**LPC 18:1_0:0**

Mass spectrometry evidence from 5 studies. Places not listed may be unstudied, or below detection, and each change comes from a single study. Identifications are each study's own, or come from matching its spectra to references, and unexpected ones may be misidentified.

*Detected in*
  blood plasma (Homo sapiens) [2 studies]
  head (Drosophila melanogaster) [1 study]
  U2OS cells (Homo sapiens) [1 study]
  blood plasma (Mus musculus) [1 study]